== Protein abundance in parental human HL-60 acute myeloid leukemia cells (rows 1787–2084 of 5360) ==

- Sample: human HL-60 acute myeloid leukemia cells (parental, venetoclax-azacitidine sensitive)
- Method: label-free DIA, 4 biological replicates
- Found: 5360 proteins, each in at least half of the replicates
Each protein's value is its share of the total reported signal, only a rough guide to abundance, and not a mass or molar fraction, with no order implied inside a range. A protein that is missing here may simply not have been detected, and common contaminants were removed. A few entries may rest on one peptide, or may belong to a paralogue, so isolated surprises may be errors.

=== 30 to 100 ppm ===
- AP2-associated protein kinase 1 (AAK1)
- Protein AAR2 homolog (AAR2)
- Adhesion G protein-coupled receptor E5 (ADGRE5)
- Arf-GAP with GTPase, ANK repeat and PH domain-containing protein 2 (AGAP2)
- Arf-GAP domain and FG repeat-containing protein 1 (AGFG1)
- Aldehyde dehydrogenase family 3 member A2 (ALDH3A2)
- Anaphase-promoting complex subunit 2 (ANAPC2)
- Annexin A6 (ANXA6)
- ADP-ribosylation factor 5 (ARF5)
- E3 ubiquitin-protein ligase ARIH2 (ARIH2)
- ADP-ribosylation factor-like protein 6-interacting protein 6 (ARL6IP6)
- Beta-arrestin-2 (ARRB2)
- Histone chaperone ASF1B (ASF1B)
- Copper transport protein ATOX1 (ATOX1)
- ATPase inhibitor, mitochondrial (ATP5IF1)
- ATP synthase F(0) complex subunit k, mitochondrial (ATP5MK)
- V-type proton ATPase subunit S1 (ATP6AP1)
- V-type proton ATPase subunit G 1 (ATP6V1G1)
- Ataxin-10 (ATXN10)
- Beta-2-microglobulin (B2M)
- Large proline-rich protein BAG6 (BAG6)
- Brain acid soluble protein 1 (BASP1)
- Bromodomain adjacent to zinc finger domain protein 2A (BAZ2A)
- Dual E2 ubiquitin-conjugating enzyme/E3 ubiquitin-protein ligase BIRC6 (BIRC6)
- Biogenesis of lysosome-related organelles complex 1 subunit 2 (BLOC1S2)
- Biliverdin reductase A (BLVRA)
- Nucleosome-remodeling factor subunit BPTF (BPTF)
- TATA-binding protein-associated factor 172 (BTAF1)
- Transcription factor BTF3 homolog 4 (BTF3L4)
- 18S rRNA (guanine-N(7))-methyltransferase (BUD23)
- Histone-arginine methyltransferase CARM1 (CARM1)
- Coiled-coil domain-containing protein 134 (CCDC134)
- Coiled-coil domain-containing protein 43 (CCDC43)
- CD2-associated protein (CD2AP)
- CD59 glycoprotein (CD59)
- Cell division cycle protein 27 homolog (CDC27)
- Cyclin-dependent kinase 1 (CDK1)
- Protein CDV3 homolog (CDV3)
- Cilia- and flagella-associated protein 20 (CFAP20)
- Cilia- and flagella-associated protein 298 (CFAP298)
- Cysteine and histidine-rich domain-containing protein 1 (CHORDC1)
- Inhibitor of nuclear factor kappa-B kinase subunit alpha (CHUK)
- CDGSH iron-sulfur domain-containing protein 1 (CISD1)
- Cyclin-dependent kinases regulatory subunit 1 (CKS1B)
- Cyclin-dependent kinases regulatory subunit 2 (CKS2)
- Chloride intracellular channel protein 6 (CLIC6)
- Lipid scramblase CLPTM1L (CLPTM1L)
- Conserved oligomeric Golgi complex subunit 6 (COG6)
- Conserved oligomeric Golgi complex subunit 7 (COG7)
- COMM domain-containing protein 3 (COMMD3)
- COMM domain-containing protein 8 (COMMD8)
- Cytochrome c oxidase copper chaperone (COX17)
- Cytochrome c oxidase subunit 7C, mitochondrial (COX7C)
- Carnitine O-palmitoyltransferase 2, mitochondrial (CPT2)
- Cartilage-associated protein (CRTAP)
- Exportin-2 (CSE1L)
- Cleavage stimulation factor subunit 2 tau variant (CSTF2T)
- Cytochrome c (CYCS)
- CYFIP-related Rac1 interactor B (CYRIB)
- Lariat debranching enzyme (DBR1)
- ATP-dependent RNA helicase DDX42 (DDX42)
- Deoxyribose-phosphate aldolase (DERA)
- Dihydroorotate dehydrogenase (quinone), mitochondrial (DHODH)
- Probable ATP-dependent RNA helicase DHX35 (DHX35)
- Protein diaphanous homolog 2 (DIAPH2)
- Disco-interacting protein 2 homolog B (DIP2B)
- Disks large-associated protein 4 (DLGAP4)
- Disks large-associated protein 5 (DLGAP5)
- DnaJ homolog subfamily C member 17 (DNAJC17)
- Protein DPCD (DPCD)
- Zinc finger protein ubi-d4 (DPF2)
- Deoxyuridine 5'-triphosphate nucleotidohydrolase, mitochondrial (DUT)
- Early endosome antigen 1 (EEA1)
- Probable RNA-binding protein EIF1AD (EIF1AD)
- Eukaryotic translation initiation factor 4 gamma 3 (EIF4G3)
- EARP and GARP complex-interacting protein 1 (EIPR1)
- ELAV-like protein 1 (ELAVL1)
- ER membrane protein complex subunit 2 (EMC2)
- Histone acetyltransferase p300 (EP300)
- Eukaryotic peptide chain release factor subunit 1 (ETF1)
- Electron transfer flavoprotein subunit alpha, mitochondrial (ETFA)
- Exocyst complex component 1 (EXOC1)
- Exosome complex component 10 (EXOSC10)
- FAS-associated factor 1 (FAF1)
- Fumarylacetoacetase (FAH)
- Oxaloacetate tautomerase FAHD1, mitochondrial (FAHD1)
- Oxaloacetate tautomerase FAHD2A, mitochondrial (FAHD2A)
- Glucose-6-phosphate 1-dehydrogenase (G6PD)
- GA-binding protein alpha chain (GABPA)
- Glutamyl-tRNA(Gln) amidotransferase subunit C, mitochondrial (GATC)
- Rab GDP dissociation inhibitor beta (GDI2)
- Gem-associated protein 4 (GEMIN4)
- Gamma-glutamylcyclotransferase (GGCT)
- Glutamine synthetase (GLUL)
- Ganglioside GM2 activator (GM2A)
- GEM-interacting protein (GMIP)
- Glucosamine 6-phosphate N-acetyltransferase (GNPNAT1)
- Golgi integral membrane protein 4 (GOLIM4)
- Golgi phosphoprotein 3 (GOLPH3)
- EKC/KEOPS complex subunit GON7 (GON7)
- Glutathione peroxidase 1 (GPX1)
- GRAM domain-containing protein 4 (GRAMD4)
- Glycogen synthase kinase-3 alpha (GSK3A)
- Glutathione S-transferase P (GSTP1)
- Glycogen [starch] synthase, muscle (GYS1)
- Histone acetyltransferase type B catalytic subunit (HAT1)
- Holocytochrome c-type synthase (HCCS)
- Haloacid dehalogenase-like hydrolase domain-containing protein 2 (HDHD2)
- Heme-binding protein 1 (HEBP1)
- Protein Hikeshi (HIKESHI)
- Adenosine 5'-monophosphoramidase HINT2 (HINT2)
- Putative heat shock protein HSP 90-alpha A4 (HSP90AA4P)
- Heat shock protein beta-1 (HSPB1)
- Isocitrate dehydrogenase [NADP], mitochondrial (IDH2)
- Intraflagellar transport protein 27 homolog (IFT27)
- Inner centromere protein (INCENP)
- Integrator complex subunit 10 (INTS10)
- Iron-responsive element-binding protein 2 (IREB2)
- Insulin receptor substrate 2 (IRS2)
- Lysine--tRNA ligase (KARS1)
- Uncharacterized protein KIAA1143 (KIAA1143)
- Kinesin-like protein KIF2C (KIF2C)
- Kinetochore-associated protein 1 (KNTC1)
- Importin subunit alpha-5 (KPNA1)
- L-2-hydroxyglutarate dehydrogenase, mitochondrial (L2HGDH)
- La-related protein 4B (LARP4B)
- Inner nuclear membrane protein Man1 (LEMD3)
- RNA polymerase-associated protein LEO1 (LEO1)
- Leucyl-cystinyl aminopeptidase (LNPEP)
- Lon protease homolog, mitochondrial (LONP1)
- Beta-mannosidase (MANBA)
- MAP kinase-activated protein kinase 3 (MAPKAPK3)
- MARCKS-related protein (MARCKSL1)
- Megakaryocyte-associated tyrosine-protein kinase (MATK)
- Methyl-CpG-binding domain protein 2 (MBD2)
- Mapk-regulated corepressor-interacting protein 1 (MCRIP1)
- Microsomal glutathione S-transferase 1 (MGST1)
- Mitochondrial intermediate peptidase (MIPEP)
- E3 ubiquitin-protein ligase makorin-2 (MKRN2)
- Corrinoid adenosyltransferase MMAB (MMAB)
- MORC family CW-type zinc finger protein 3 (MORC3)
- M-phase phosphoprotein 6 (MPHOSPH6)
- Large ribosomal subunit protein uL29m (MRPL47)
- Large ribosomal subunit protein mL62 (MRPL58)
- Small ribosomal subunit protein mS40 (MRPS18B)
- Small ribosomal subunit protein bS1m (MRPS28)
- Small ribosomal subunit protein mS35 (MRPS35)
- ATP synthase F(0) complex subunit a (MT-ATP6)
- ATP synthase F(0) complex subunit 8 (MT-ATP8)
- Metallothionein-2 (MT2A)
- Phosphatidylinositol-3-phosphate phosphatase MTMR1 (MTMR1)
- N-alpha-acetyltransferase 30 (NAA30)
- Nucleus accumbens-associated protein 1 (NACC1)
- Alpha-N-acetylgalactosaminidase (NAGA)
- Condensin-2 complex subunit D3 (NCAPD3)
- Condensin-2 complex subunit G2 (NCAPG2)
- Neurochondrin (NCDN)
- Kinetochore protein NDC80 homolog (NDC80)
- NADH dehydrogenase [ubiquinone] 1 alpha subcomplex subunit 2 (NDUFA2)
- NADH dehydrogenase [ubiquinone] 1 alpha subcomplex subunit 5 (NDUFA5)
- NADH dehydrogenase [ubiquinone] 1 beta subcomplex subunit 1 (NDUFB1)
- NADH dehydrogenase [ubiquinone] 1 beta subcomplex subunit 11, mitochondrial (NDUFB11)
- NADH dehydrogenase [ubiquinone] 1 beta subcomplex subunit 5, mitochondrial (NDUFB5)
- Nuclear factor NF-kappa-B p105 subunit (NFKB1)
- Nucleolar protein 6 (NOL6)
- U3 small nucleolar RNA-associated protein NOL7 (NOL7)
- Nucleolar MIF4G domain-containing protein 1 (NOM1)
- Nucleolar protein 14 (NOP14)
- GTPase NRas (NRAS)
- Oxidized purine nucleoside triphosphate hydrolase (NUDT1)
- Acyl-coenzyme A diphosphatase NUDT19 (NUDT19)
- Nucleoporin p58/p45 (NUP58)
- Prolyl 3-hydroxylase OGFOD1 (OGFOD1)
- Origin recognition complex subunit 6 (ORC6)
- Poly [ADP-ribose] polymerase 2 (PARP2)
- Phosphoglycerate kinase 2 (PGK2)
- PHD finger protein 3 (PHF3)
- PH-interacting protein (PHIP)
- Phosphatidylinositol 4-kinase alpha (PI4KA)
- Phosphatidylinositol 4-phosphate 3-kinase C2 domain-containing subunit alpha (PIK3C2A)
- Peptidyl-prolyl cis-trans isomerase NIMA-interacting 4 (PIN4)
- Phosphatidylinositol transfer protein beta isoform (PITPNB)
- Serine/threonine-protein kinase N1 (PKN1)
- 1-phosphatidylinositol 4,5-bisphosphate phosphodiesterase beta-3 (PLCB3)
- Serine/threonine-protein kinase PLK1 (PLK1)
- Procollagen-lysine,2-oxoglutarate 5-dioxygenase 1 (PLOD1)
- Pyridoxine-5'-phosphate oxidase (PNPO)
- DNA-directed RNA polymerase III subunit RPC2 (POLR3B)
- DNA-directed RNA polymerase, mitochondrial (POLRMT)
- Inorganic pyrophosphatase 2, mitochondrial (PPA2)
- Peptidyl-prolyl cis-trans isomerase A (PPIA)
- Serine/threonine-protein phosphatase 2A 55 kDa regulatory subunit B alpha isoform (PPP2R2A)
- Palmitoyl-protein thioesterase 1 (PPT1)
- Interferon-inducible double-stranded RNA-dependent protein kinase activator A (PRKRA)
- Proteasome subunit beta type-9 (PSMB9)
- Homologous-pairing protein 2 homolog (PSMC3IP)
- 26S proteasome non-ATPase regulatory subunit 1 (PSMD1)
- 26S proteasome non-ATPase regulatory subunit 6 (PSMD6)
- Receptor-type tyrosine-protein phosphatase epsilon (PTPRE)
- Peptidyl-tRNA hydrolase 2, mitochondrial (PTRH2)
- Apoptosis-associated speck-like protein containing a CARD (PYCARD)
- Uncharacterized protein FLJ45252 (Q6ZSR9)
- Ras-related protein Rab-32 (RAB32)
- Ras-related protein Rab-44 (RAB44)
- Ras-related protein Rab-9A (RAB9A)
- DNA repair protein RAD50 (RAD50)
- Ras-related protein Rap-1A (RAP1A)
- Ras GTPase-activating protein 3 (RASA3)
- RNA-binding protein 12B (RBM12B)
- CapZ-interacting protein (RCSD1)
- Protein RER1 (RER1)
- Replication factor C subunit 4 (RFC4)
- Man(5)GlcNAc(2)-PP-dolichol translocation protein RFT1 (RFT1)
- Mitochondrial Rho GTPase 2 (RHOT2)
- Ribonuclease H2 subunit B (RNASEH2B)
- E3 ubiquitin-protein ligase RNF113A (RNF113A)
- Rho-associated protein kinase 2 (ROCK2)
- Large ribosomal subunit protein eL42 (RPL36A)
- Sterile alpha motif domain-containing protein 1 (SAMD1)
- SAP30-binding protein (SAP30BP)
- Small COPII coat GTPase SAR1B (SAR1B)
- Protein SCAF11 (SCAF11)
- Sec1 family domain-containing protein 1 (SCFD1)
- Sex comb on midleg-like protein 2 (SCML2)
- Septin-11 (SEPTIN11)
- Septin-6 (SEPTIN6)
- Small EDRK-rich factor 2 (SERF2)
- Serpin B10 (SERPINB10)
- Serpin H1 (SERPINH1)
- Splicing factor, suppressor of white-apricot homolog (SFSWAP)
- Endophilin-B1 (SH3GLB1)
- Superkiller complex protein 2 (SKIC2)
- Superkiller complex protein 3 (SKIC3)
- S-phase kinase-associated protein 1 (SKP1)
- Mitochondrial dicarboxylate carrier (SLC25A10)
- Mitochondrial glutamate carrier 1 (SLC25A22)
- Mitochondrial adenyl nucleotide antiporter SLC25A24 (SLC25A24)
- Equilibrative nucleoside transporter 1 (SLC29A1)
- SWI/SNF-related matrix-associated actin-dependent regulator of chromatin subfamily D member 2 (SMARCD2)
- Structural maintenance of chromosomes protein 4 (SMC4)
- U5 small nuclear ribonucleoprotein 40 kDa protein (SNRNP40)
- Snurportin-1 (SNUPN)
- Splicing regulatory glutamine/lysine-rich protein 1 (SREK1)
- Serum response factor-binding protein 1 (SRFBP1)
- Serglycin (SRGN)
- Cohesin subunit SA-1 (STAG1)
- Signal transducer and activator of transcription 5B (STAT5B)
- Serine/threonine-protein kinase 4 (STK4)
- Stathmin-2 (STMN2)
- Dolichyl-diphosphooligosaccharide--protein glycosyltransferase subunit STT3A (STT3A)
- Syntaxin-7 (STX7)
- Synapse-associated protein 1 (SYAP1)
- Pre-mRNA-splicing factor SYF2 (SYF2)
- Synaptotagmin-like protein 1 (SYTL1)
- Telomere length regulation protein TEL2 homolog (TELO2)
- Testis-expressed protein 264 (TEX264)
- Dimethyladenosine transferase 2, mitochondrial (TFB2M)
- TIR domain-containing adapter molecule 2 (TICAM2/TMED7)
- Protein timeless homolog (TIMELESS)
- TIP41-like protein (TIPRL)
- Transmembrane emp24 domain-containing protein 2 (TMED2)
- Transmembrane protein 11, mitochondrial (TMEM11)
- TATA element modulatory factor (TMF1)
- DNA topoisomerase 2-binding protein 1 (TOPBP1)
- Torsin-1A (TOR1A)
- EKC/KEOPS complex subunit TP53RK (TP53RK)
- TNF receptor-associated factor 2 (TRAF2)
- TP53-regulated inhibitor of apoptosis 1 (TRIAP1)
- Transcription intermediary factor 1-alpha (TRIM24)
- E3 ubiquitin-protein ligase TRIM65 (TRIM65)
- Pseudouridylate synthase TRUB2, mitochondrial (TRUB2)
- TSC22 domain family protein 4 (TSC22D4)
- Translocator protein (TSPO)
- Tetratricopeptide repeat protein 5 (TTC5)
- Ubiquitin-associated protein 2 (UBAP2)
- Ubiquitin conjugation factor E4 A (UBE4A)
- Ubiquitin domain-containing protein UBFD1 (UBFD1)
- Ubiquilin-4 (UBQLN4)
- UBX domain-containing protein 4 (UBXN4)
- Cytochrome b-c1 complex subunit 6, mitochondrial (UQCRH)
- Ubiquitin carboxyl-terminal hydrolase 36 (USP36)
- Something about silencing protein 10 (UTP3)
- Wings apart-like protein homolog (WAPL)
- WD repeat and HMG-box DNA-binding protein 1 (WDHD1)
- WD repeat-containing protein 26 (WDR26)
- E3 ubiquitin-protein ligase XIAP (XIAP)
- DNA repair protein XRCC3 (XRCC3)
- 5'-3' exoribonuclease 1 (XRN1)
- YTH domain-containing family protein 1 (YTHDF1)
- Zinc finger CCHC domain-containing protein 3 (ZCCHC3)
- Zinc finger TRAF-type-containing protein 1 (ZFTRAF1)
- Zinc finger MYM-type protein 2 (ZMYM2)
- Zinc finger protein 22 (ZNF22)
- Zinc finger protein 593 (ZNF593)
- Zinc finger protein 706 (ZNF706)
- Box C/D snoRNA protein 1 (ZNHIT6)
- Centromere/kinetochore protein zw10 homolog (ZW10)
- Outer kinetochore KNL1 complex subunit ZWINT (ZWINT)